**Protein content of wild-type human HAP1 cells (1 to 249 of 6989)**

HAP1 is a near-haploid human cell line derived from the chronic myeloid leukaemia line KBM-7. It is widely used for gene knockouts because most genes are present in a single copy. Here, whole-cell lysates of the parental wild-type line were profiled by data-independent acquisition mass spectrometry. The line served as the reference for knockouts of the metallothionein genes in a study of protection against ferroptosis.

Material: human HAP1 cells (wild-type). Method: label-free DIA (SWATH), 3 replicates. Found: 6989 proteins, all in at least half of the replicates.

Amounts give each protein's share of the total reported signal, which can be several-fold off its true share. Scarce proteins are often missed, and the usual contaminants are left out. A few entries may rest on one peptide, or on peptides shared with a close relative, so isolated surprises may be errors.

| Rank | Symbol | Protein | Amount (%) |
| --- | --- | --- | --- |
| 1 | ACTG1 | Actin, cytoplasmic 2 | 0.96 |
| 2 | H4C1 | Histone H4 | 0.87 |
| 3 | HSP90AB1 | Heat shock protein HSP 90-beta | 0.74 |
| 4 | H2AX | Histone H2AX | 0.69 |
| 5 | ENO1 | Alpha-enolase | 0.64 |
| 6 | GAPDH | Glyceraldehyde-3-phosphate dehydrogenase | 0.64 |
| 7 | TUBA1C | Tubulin alpha-1C chain | 0.64 |
| 8 | HSPA8 | Heat shock cognate 71 kDa protein | 0.64 |
| 9 | PKM | Pyruvate kinase PKM | 0.6 |
| 10 | TUBA4A | Tubulin alpha-4A chain | 0.59 |
| 11 | TUBB4B | Tubulin beta-4B chain | 0.56 |
| 12 | H1-4 | Histone H1.4 | 0.51 |
| 13 | PPIA | Peptidyl-prolyl cis-trans isomerase A | 0.5 |
| 14 | TRAP1 | Heat shock protein 75 kDa, mitochondrial | 0.48 |
| 15 | HSPA5 | Endoplasmic reticulum chaperone BiP | 0.48 |
| 16 | RAN | GTP-binding nuclear protein Ran | 0.46 |
| 17 | MIF | Macrophage migration inhibitory factor | 0.45 |
| 18 | LDHA | L-lactate dehydrogenase A chain | 0.44 |
| 19 | LDHB | L-lactate dehydrogenase B chain | 0.43 |
| 20 | TUBB | Tubulin beta chain | 0.42 |
| 21 | PRDX4 | Peroxiredoxin-4 | 0.42 |
| 22 | PGK1 | Phosphoglycerate kinase 1 | 0.41 |
| 23 | EIF4A1 | Eukaryotic initiation factor 4A-I | 0.38 |
| 24 | H2BC26 | Histone H2B type 3-B | 0.38 |
| 25 | HSPD1 | 60 kDa heat shock protein, mitochondrial | 0.38 |
| 26 | HSP90AA1 | Heat shock protein HSP 90-alpha | 0.37 |
| 27 | PRDX1 | Peroxiredoxin-1 | 0.36 |
| 28 | SLC25A6 | ADP/ATP translocase 3 | 0.35 |
| 29 | RPS27A | Ubiquitin-ribosomal protein eS31 fusion protein | 0.35 |
| 30 | EEF2 | Elongation factor 2 | 0.35 |
| 31 | VIM | Vimentin | 0.35 |
| 32 | NCL | Nucleolin | 0.35 |
| 33 | YWHAZ | 14-3-3 protein zeta/delta | 0.33 |
| 34 | HNRNPC | Heterogeneous nuclear ribonucleoproteins C1/C2 | 0.32 |
| 35 | NME2 | Nucleoside diphosphate kinase B | 0.32 |
| 36 | RPL4 | Large ribosomal subunit protein uL4 | 0.32 |
| 37 | ALDOA | Fructose-bisphosphate aldolase A | 0.31 |
| 38 | HNRNPA2B1 | Heterogeneous nuclear ribonucleoproteins A2/B1 | 0.31 |
| 39 | PFN1 | Profilin-1 | 0.31 |
| 40 | RPS3 | Small ribosomal subunit protein uS3 | 0.3 |
| 41 | RPS9 | Small ribosomal subunit protein uS4 | 0.3 |
| 42 | HNRNPK | Heterogeneous nuclear ribonucleoprotein K | 0.29 |
| 43 | GSTP1 | Glutathione S-transferase P | 0.29 |
| 44 | RPL7A | Large ribosomal subunit protein eL8 | 0.29 |
| 45 | HNRNPA1 | Heterogeneous nuclear ribonucleoprotein A1 | 0.28 |
| 46 | SFN | 14-3-3 protein sigma | 0.27 |
| 47 | YWHAE | 14-3-3 protein epsilon | 0.27 |
| 48 | ATP5F1A | ATP synthase F(1) complex subunit alpha, mitochondrial | 0.26 |
| 49 | RPS3A | Small ribosomal subunit protein eS1 | 0.26 |
| 50 | SLC25A5 | ADP/ATP translocase 2 | 0.26 |
| 51 | EIF4A3 | Eukaryotic initiation factor 4A-III | 0.25 |
| 52 | RPS4X | Small ribosomal subunit protein eS4, X isoform | 0.25 |
| 53 | RPS2 | Small ribosomal subunit protein uS5 | 0.25 |
| 54 | ANXA2 | Annexin A2 | 0.25 |
| 55 | RPSA | Small ribosomal subunit protein uS2 | 0.24 |
| 56 | TPI1 | Triosephosphate isomerase | 0.24 |
| 57 | RPL10A | Large ribosomal subunit protein uL1 | 0.23 |
| 58 | DDX39B | Spliceosome RNA helicase DDX39B | 0.23 |
| 59 | EIF5A | Eukaryotic translation initiation factor 5A-1 | 0.23 |
| 60 | TUBA4B | Tubulin-like protein alpha-4B | 0.23 |
| 61 | ATP5F1B | ATP synthase F(1) complex subunit beta, mitochondrial | 0.23 |
| 62 | TKT | Transketolase | 0.23 |
| 63 | NPM1 | Nucleophosmin | 0.23 |
| 64 | HSP90AB4P | Putative heat shock protein HSP 90-beta 4 | 0.22 |
| 65 | RPL9 | Large ribosomal subunit protein uL6 | 0.22 |
| 66 | PPIB | Peptidyl-prolyl cis-trans isomerase B | 0.22 |
| 67 | RPL7 | Large ribosomal subunit protein uL30 | 0.22 |
| 68 | HNRNPD | Heterogeneous nuclear ribonucleoprotein D0 | 0.22 |
| 69 | RPL6 | Large ribosomal subunit protein eL6 | 0.22 |
| 70 | MDH2 | Malate dehydrogenase, mitochondrial | 0.21 |
| 71 | RPS8 | Small ribosomal subunit protein eS8 | 0.21 |
| 72 | RPS15A | Small ribosomal subunit protein uS8 | 0.21 |
| 73 | SFPQ | Splicing factor, proline- and glutamine-rich | 0.2 |
| 74 | RPS5 | Small ribosomal subunit protein uS7 | 0.2 |
| 75 | CKB | Creatine kinase B-type | 0.2 |
| 76 | RPS14 | Small ribosomal subunit protein uS11 | 0.2 |
| 77 | CCT8 | T-complex protein 1 subunit theta | 0.2 |
| 78 | HSP90B1 | Endoplasmin | 0.19 |
| 79 | RPN1 | Dolichyl-diphosphooligosaccharide--protein glycosyltransferase subunit 1 | 0.19 |
| 80 | EZR | Ezrin | 0.19 |
| 81 | PCBP2 | Poly(rC)-binding protein 2 | 0.19 |
| 82 | HNRNPDL | Heterogeneous nuclear ribonucleoprotein D-like | 0.19 |
| 83 | RPL15 | Large ribosomal subunit protein eL15 | 0.18 |
| 84 | SET | Protein SET | 0.18 |
| 85 | RPS16 | Small ribosomal subunit protein uS9 | 0.18 |
| 86 | RACK1 | Small ribosomal subunit protein RACK1 | 0.18 |
| 87 | HNRNPU | Heterogeneous nuclear ribonucleoprotein U | 0.18 |
| 88 | XRCC5 | X-ray repair cross-complementing protein 5 | 0.18 |
| 89 | PRDX2 | Peroxiredoxin-2 | 0.18 |
| 90 | PGAM1 | Phosphoglycerate mutase 1 | 0.18 |
| 91 | HSPB1 | Heat shock protein beta-1 | 0.18 |
| 92 | PCBP1 | Poly(rC)-binding protein 1 | 0.18 |
| 93 | PRDX6 | Peroxiredoxin-6 | 0.17 |
| 94 | RPL18 | Large ribosomal subunit protein eL18 | 0.17 |
| 95 | EEF1G | Elongation factor 1-gamma | 0.17 |
| 96 | RPL23 | Large ribosomal subunit protein uL14 | 0.17 |
| 97 | RPS18 | Small ribosomal subunit protein uS13 | 0.17 |
| 98 | HSPA9 | Stress-70 protein, mitochondrial | 0.16 |
| 99 | RPLP0 | Large ribosomal subunit protein uL10 | 0.16 |
| 100 | DDX5 | Probable ATP-dependent RNA helicase DDX5 | 0.16 |
| 101 | UCHL1 | Ubiquitin carboxyl-terminal hydrolase isozyme L1 | 0.16 |
| 102 | RPL14 | Large ribosomal subunit protein eL14 | 0.16 |
| 103 | HNRNPM | Heterogeneous nuclear ribonucleoprotein M | 0.16 |
| 104 | HNRNPH1 | Heterogeneous nuclear ribonucleoprotein H | 0.16 |
| 105 | PARK7 | Parkinson disease protein 7 | 0.16 |
| 106 | CCT3 | T-complex protein 1 subunit gamma | 0.16 |
| 107 | CFL1 | Cofilin-1 | 0.16 |
| 108 | RPL28 | Large ribosomal subunit protein eL28 | 0.16 |
| 109 | RPL13A | Large ribosomal subunit protein uL13 | 0.15 |
| 110 | RPL27A | Large ribosomal subunit protein uL15 | 0.15 |
| 111 | RPS7 | Small ribosomal subunit protein eS7 | 0.15 |
| 112 | HNRNPR | Heterogeneous nuclear ribonucleoprotein R | 0.15 |
| 113 | NONO | Non-POU domain-containing octamer-binding protein | 0.15 |
| 114 | TUBB3 | Tubulin beta-3 chain | 0.15 |
| 115 | RAB10 | Ras-related protein Rab-10 | 0.15 |
| 116 | TPM1 | Tropomyosin alpha-1 chain | 0.15 |
| 117 | C1QBP | Complement component 1 Q subcomponent-binding protein, mitochondrial | 0.14 |
| 118 | GDI2 | Rab GDP dissociation inhibitor beta | 0.14 |
| 119 | PA2G4 | Proliferation-associated protein 2G4 | 0.14 |
| 120 | FUS | RNA-binding protein FUS | 0.14 |
| 121 | UBE2N | Ubiquitin-conjugating enzyme E2 N | 0.14 |
| 122 | RPL8 | Large ribosomal subunit protein uL2 | 0.14 |
| 123 | RPL3 | Large ribosomal subunit protein uL3 | 0.14 |
| 124 | RPL11 | Large ribosomal subunit protein uL5 | 0.14 |
| 125 | CCT4 | T-complex protein 1 subunit delta | 0.14 |
| 126 | HSPE1 | 10 kDa heat shock protein, mitochondrial | 0.14 |
| 127 | TCP1 | T-complex protein 1 subunit alpha | 0.14 |
| 128 | VDAC2 | Non-selective voltage-gated ion channel VDAC2 | 0.14 |
| 129 | CCT5 | T-complex protein 1 subunit epsilon | 0.14 |
| 130 | CS | Citrate synthase, mitochondrial | 0.14 |
| 131 | SRSF6 | Serine/arginine-rich splicing factor 6 | 0.14 |
| 132 | FABP5 | Fatty acid-binding protein 5 | 0.13 |
| 133 | CCT6A | T-complex protein 1 subunit zeta | 0.13 |
| 134 | KPNA2 | Importin subunit alpha-1 | 0.13 |
| 135 | RPL22 | Large ribosomal subunit protein eL22 | 0.13 |
| 136 | AHCY | Adenosylhomocysteinase | 0.13 |
| 137 | GPI | Glucose-6-phosphate isomerase | 0.13 |
| 138 | CLIC1 | Chloride intracellular channel protein 1 | 0.13 |
| 139 | RPS13 | Small ribosomal subunit protein uS15 | 0.13 |
| 140 | PAICS | Bifunctional phosphoribosylaminoimidazole carboxylase/phosphoribosylaminoimidazole succinocarboxamide synthetase | 0.13 |
| 141 | PHB1 | Prohibitin 1 | 0.12 |
| 142 | CLTC | Clathrin heavy chain 1 | 0.12 |
| 143 | VCP | Transitional endoplasmic reticulum ATPase | 0.12 |
| 144 | NASP | Nuclear autoantigenic sperm protein | 0.12 |
| 145 | LMNA | Prelamin-A/C | 0.12 |
| 146 | RPL35A | Large ribosomal subunit protein eL33 | 0.12 |
| 147 | CCT7 | T-complex protein 1 subunit eta | 0.12 |
| 148 | MDH1 | Malate dehydrogenase, cytoplasmic | 0.12 |
| 149 | CCT2 | T-complex protein 1 subunit beta | 0.12 |
| 150 | PCNA | Proliferating cell nuclear antigen | 0.12 |
| 151 | UBA1 | Ubiquitin-like modifier-activating enzyme 1 | 0.12 |
| 152 | PRDX3 | Thioredoxin-dependent peroxide reductase, mitochondrial | 0.11 |
| 153 | PABPC1 | Polyadenylate-binding protein 1 | 0.11 |
| 154 | RPL10 | Large ribosomal subunit protein uL16 | 0.11 |
| 155 | RPL12 | Large ribosomal subunit protein uL11 | 0.11 |
| 156 | RPL5 | Large ribosomal subunit protein uL18 | 0.11 |
| 157 | FASN | Fatty acid synthase | 0.11 |
| 158 | YWHAG | 14-3-3 protein gamma | 0.11 |
| 159 | ANXA1 | Annexin A1 | 0.11 |
| 160 | RPL30 | Large ribosomal subunit protein eL30 | 0.11 |
| 161 | P4HB | Protein disulfide-isomerase | 0.11 |
| 162 | VDAC1 | Non-selective voltage-gated ion channel VDAC1 | 0.11 |
| 163 | ILF3 | Interleukin enhancer-binding factor 3 | 0.11 |
| 164 | RPS12 | Small ribosomal subunit protein eS12 | 0.11 |
| 165 | IMPDH2 | Inosine-5'-monophosphate dehydrogenase 2 | 0.11 |
| 166 | EEF1D | Elongation factor 1-delta | 0.11 |
| 167 | RPL18A | Large ribosomal subunit protein eL20 | 0.1 |
| 168 | SLC25A3 | Solute carrier family 25 member 3 | 0.1 |
| 169 | PTBP1 | Polypyrimidine tract-binding protein 1 | 0.1 |
| 170 | NAP1L1 | Nucleosome assembly protein 1-like 1 | 0.1 |
| 171 | STIP1 | Stress-induced-phosphoprotein 1 | 0.1 |
| 172 | PSMA4 | Proteasome subunit alpha type-4 | 0.1 |
| 173 | XRCC6 | X-ray repair cross-complementing protein 6 | 0.1 |
| 174 | FKBP4 | Peptidyl-prolyl cis-trans isomerase FKBP4 | 0.1 |
| 175 | ANXA5 | Annexin A5 | 0.099 |
| 176 | TMEM41B | Transmembrane protein 41B | 0.098 |
| 177 | RBBP7 | Histone-binding protein RBBP7 | 0.098 |
| 178 | RPS23 | Small ribosomal subunit protein uS12 | 0.098 |
| 179 | PSMA1 | Proteasome subunit alpha type-1 | 0.097 |
| 180 | YWHAQ | 14-3-3 protein theta | 0.096 |
| 181 | DHX9 | ATP-dependent RNA helicase A | 0.096 |
| 182 | CAP1 | Adenylyl cyclase-associated protein 1 | 0.095 |
| 183 | PHB2 | Prohibitin-2 | 0.094 |
| 184 | FLNA | Filamin-A | 0.094 |
| 185 | SSB | Lupus La protein | 0.093 |
| 186 | RPS6 | Small ribosomal subunit protein eS6 | 0.093 |
| 187 | YWHAB | 14-3-3 protein beta/alpha | 0.092 |
| 188 | TXN | Thioredoxin | 0.091 |
| 189 | PRMT1 | Protein arginine N-methyltransferase 1 | 0.09 |
| 190 | PHGDH | D-3-phosphoglycerate dehydrogenase | 0.09 |
| 191 | DDX21 | Nucleolar RNA helicase 2 | 0.09 |
| 192 | TUBB2B | Tubulin beta-2B chain | 0.089 |
| 193 | SRSF7 | Serine/arginine-rich splicing factor 7 | 0.089 |
| 194 | TRIM28 | Transcription intermediary factor 1-beta | 0.088 |
| 195 | PDIA3 | Protein disulfide-isomerase A3 | 0.088 |
| 196 | CANX | Calnexin | 0.088 |
| 197 | RHOA | Transforming protein RhoA | 0.088 |
| 198 | CDK1 | Cyclin-dependent kinase 1 | 0.088 |
| 199 | RBMX | RNA-binding motif protein, X chromosome | 0.088 |
| 200 | FAF2 | FAS-associated factor 2 | 0.088 |
| 201 | RAB11B | Ras-related protein Rab-11B | 0.087 |
| 202 | TUFM | Elongation factor Tu, mitochondrial | 0.086 |
| 203 | RAB14 | Ras-related protein Rab-14 | 0.086 |
| 204 | TALDO1 | Transaldolase | 0.086 |
| 205 | RPS20 | Small ribosomal subunit protein uS10 | 0.086 |
| 206 | U2AF2 | Splicing factor U2AF 65 kDa subunit | 0.086 |
| 207 | RPL27 | Large ribosomal subunit protein eL27 | 0.085 |
| 208 | SNRPB | Small nuclear ribonucleoprotein-associated proteins B and B' | 0.084 |
| 209 | MAPRE1 | Microtubule-associated protein RP/EB family member 1 | 0.084 |
| 210 | VDAC3 | Non-selective voltage-gated ion channel VDAC3 | 0.084 |
| 211 | FSCN1 | Fascin | 0.084 |
| 212 | RPS27 | Small ribosomal subunit protein eS27 | 0.084 |
| 213 | PGRMC2 | Membrane-associated progesterone receptor component 2 | 0.083 |
| 214 | MT-CO2 | Cytochrome c oxidase subunit 2 | 0.083 |
| 215 | PARP1 | Poly [ADP-ribose] polymerase 1 | 0.083 |
| 216 | LRRC59 | Leucine-rich repeat-containing protein 59 | 0.082 |
| 217 | TPM3 | Tropomyosin alpha-3 chain | 0.082 |
| 218 | PSAT1 | Phosphoserine aminotransferase | 0.082 |
| 219 | ACOT7 | Cytosolic acyl coenzyme A thioester hydrolase | 0.082 |
| 220 | PSMA7 | Proteasome subunit alpha type-7 | 0.082 |
| 221 | PRPS1 | Ribose-phosphate pyrophosphokinase 1 | 0.081 |
| 222 | BSG | Basigin | 0.081 |
| 223 | RSL1D1 | Ribosomal L1 domain-containing protein 1 | 0.08 |
| 224 | CALR | Calreticulin | 0.08 |
| 225 | GANAB | Neutral alpha-glucosidase AB | 0.08 |
| 226 | LMNB1 | Lamin-B1 | 0.08 |
| 227 | HNRNPLL | Heterogeneous nuclear ribonucleoprotein L-like | 0.079 |
| 228 | HNRNPF | Heterogeneous nuclear ribonucleoprotein F | 0.079 |
| 229 | MACROH2A1 | Core histone macro-H2A.1 | 0.079 |
| 230 | AHNAK | Neuroblast differentiation-associated protein AHNAK | 0.078 |
| 231 | G3BP1 | Ras GTPase-activating protein-binding protein 1 | 0.078 |
| 232 | GNB2 | Guanine nucleotide-binding protein G(I)/G(S)/G(T) subunit beta-2 | 0.078 |
| 233 | PPA1 | Inorganic pyrophosphatase | 0.078 |
| 234 | PGRMC1 | Membrane-associated progesterone receptor component 1 | 0.077 |
| 235 | RPLP2 | Large ribosomal subunit protein P2 | 0.076 |
| 236 | SRSF2 | Serine/arginine-rich splicing factor 2 | 0.076 |
| 237 | TUBB6 | Tubulin beta-6 chain | 0.075 |
| 238 | HNRNPA3 | Heterogeneous nuclear ribonucleoprotein A3 | 0.075 |
| 239 | IDH2 | Isocitrate dehydrogenase [NADP], mitochondrial | 0.075 |
| 240 | HACD3 | Very-long-chain (3R)-3-hydroxyacyl-CoA dehydratase 3 | 0.074 |
| 241 | ANP32B | Acidic leucine-rich nuclear phosphoprotein 32 family member B | 0.074 |
| 242 | CAPZA1 | F-actin-capping protein subunit alpha-1 | 0.074 |
| 243 | RPLP1 | Large ribosomal subunit protein P1 | 0.073 |
| 244 | RAB7A | Ras-related protein Rab-7a | 0.073 |
| 245 | RCC2 | Protein RCC2 | 0.073 |
| 246 | PGD | 6-phosphogluconate dehydrogenase, decarboxylating | 0.072 |
| 247 | PPP2R1A | Serine/threonine-protein phosphatase 2A 65 kDa regulatory subunit A alpha isoform | 0.072 |
| 248 | NAP1L4 | Nucleosome assembly protein 1-like 4 | 0.072 |
| 249 | GOT2 | Aspartate aminotransferase, mitochondrial | 0.071 |

The most abundant proteins are those expected of a proliferating cultured cell. They include cytoplasmic actin, alpha and beta tubulins, core and linker histones, and glycolytic enzymes such as alpha-enolase, GAPDH, pyruvate kinase, lactate dehydrogenases A and B, phosphoglycerate kinase 1 and aldolase A. Chaperones rank high as well, among them HSP90, HSC70, BiP, HSP60 and mitochondrial TRAP1, alongside antioxidant enzymes such as peroxiredoxins 1 and 4 and glutathione S-transferase P.